**Rsu1 (Ras suppressor protein 1) in Rattus norvegicus**

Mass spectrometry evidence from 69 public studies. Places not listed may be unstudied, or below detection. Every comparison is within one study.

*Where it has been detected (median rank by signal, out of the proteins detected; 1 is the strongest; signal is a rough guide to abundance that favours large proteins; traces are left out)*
lung [rank 390 of 7600 (2 studies, 330 to 450)]
glomerulus [rank 440 of 6200 (1 study)]
bone marrow mesenchymal stromal cells [rank 700 of 7300 (1 study)]
submandibular gland [rank 570 of 4700 (1 study)]
cochlea [rank 380 of 2000 (1 study)]
kidney tubules [rank 660 of 5900 (1 study)]
NR8383 cells [rank 690 of 6000 (1 study)]
cardiac fibroblasts [rank 520 of 2800 (1 study)]
cardiomyocytes [rank 690 of 4000 (3 studies, 610 to 2000)]
atrial cardiomyocytes [rank 730 of 4400 (1 study)]
primitive heart tube [rank 980 of 7100 (1 study)]
kidney [rank 1000 of 6200 (4 studies, 650 to 1500)]
right ventricle [rank 940 of 5300 (1 study)]
left ventricle [rank 950 of 5400 (1 study)]
left atrium [rank 1000 of 5600 (1 study)]
neurointermediate lobe of pituitary [rank 1200 of 7400 (2 studies, 1000 to 1400)]
heart [rank 1000 of 4400 (7 studies, 500 to 1400)]
right atrium [rank 1200 of 5700 (1 study)]
heart left ventricle [rank 890 of 3300 (4 studies, 850 to 1100)]
colon [rank 680 of 1800 (1 study)]
cerebellar white matter [rank 1100 of 4900 (1 study)]
ovary [rank 790 of 2400 (1 study)]
Sertoli cells [rank 1200 of 4400 (1 study)]
cardiomyocyte-neuron co-culture [rank 920 of 2500 (1 study)]
trigeminal ganglion [rank 1300 of 4800 (1 study)]
oligodendrocyte precursor cells [rank 1100 of 3400 (1 study)]
prostate [rank 1200 of 3900 (1 study)]
heart primordium [rank 1700 of 7200 (1 study)]
cerebellum molecular layer [rank 1400 of 5100 (1 study)]
nucleus accumbens [rank 1600 of 5900 (2 studies, 1100 to 2000)]
cultured neuronal cells [rank 1800 of 6300 (1 study)]
skeletal muscle [rank 1300 of 3400 (1 study)]
blood [rank 840 of 1400 (1 study)]
astrocytes [rank 1400 of 3700 (1 study)]
primary hepatocytes [rank 1100 of 2200 (1 study)]
INS-1E cells [rank 1900 of 6300 (2 studies, 1100 to 2700)]
visual cortex [rank 1100 of 1900 (1 study)]
medial prefrontal cortex [rank 1700 of 4500 (1 study)]
R28 cells [rank 1700 of 4200 (1 study)]
liver [rank 1800 of 3900 (6 studies, 1400 to 2400)]
PC12 cells [rank 1800 of 3700 (2 studies, 1500 to 2100)]
spinal cord [rank 2500 of 6700 (2 studies, 2300 to 2700)]
hippocampus [rank 2300 of 5600 (5 studies, 2200 to 3700)]
cerebral cortex [rank 2100 of 3900 (1 study)]
brain [rank 2700 of 6100 (2 studies, 2600 to 2700)]
testis [rank 2800 of 5600 (1 study)]
spermatocytes [rank 2600 of 4300 (1 study)]
spermatids [rank 2500 of 4200 (1 study)]
thymus [rank 2600 of 3800 (1 study)]
INS-1 cells [rank 3200 of 5000 (1 study)]
frontal cortex [rank 3600 of 5800 (2 studies, 2900 to 4300)]

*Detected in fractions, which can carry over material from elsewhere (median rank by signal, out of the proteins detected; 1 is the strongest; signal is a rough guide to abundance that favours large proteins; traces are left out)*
outer renal cortex, depleted of abundant proteins [rank 410 of 1500 (1 study)]
juxtamedullary renal cortex, depleted of abundant proteins [rank 410 of 1500 (1 study)]
INS-1E cells, cytoplasm [rank 1400 of 6800 (1 study)]

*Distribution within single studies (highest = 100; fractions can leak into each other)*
lung 100, kidney 29, skeletal muscle 26, testis 10
fractions of INS-1E cells: cytoplasm 100, whole 35, nucleus 4, membranes 3

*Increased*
heart tissue of rats; 15 days vs day of myocardial infarction, untreated: 1.8× (n=3)
membrane-enriched fraction of rat L6 myoblast cell line differentiated into myotubes; 7-day myotubes vs undifferentiated myoblasts: 1.7× (n=3)

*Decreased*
angiotumoroids of primary rat breast tumor cells co-cultured with adipose-derived microvascular fragments in low-attachment culture vs spheroids of primary rat breast tumor cells grown in low-attachment culture; angiotumoroid (tumor cells plus microvascular fragments) vs tumor cell spheroid: 1.6× (n=4)
angiotumoroids of primary rat breast tumor cells co-cultured with adipose-derived microvascular fragments in low-attachment culture vs spheroids of rat adipose-derived microvascular fragments grown in low-attachment culture; angiotumoroid (tumor cells plus microvascular fragments) vs microvascular fragment spheroid: 1.7× (n=4)

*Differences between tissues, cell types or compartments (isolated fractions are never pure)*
Rattus norvegicus INS-1E cells; cytoplasm vs total lysate: 2.1× higher (n=3)
Rattus norvegicus INS-1E cells; membrane fraction vs total lysate: 13× lower (n=3)
Rattus norvegicus INS-1E cells; nucleus vs total lysate: 8.5× lower (n=3)
Rattus norvegicus; lung vs kidney: 3.3× higher (n=4)
Rattus norvegicus; testis vs kidney: 2.7× lower (n=4)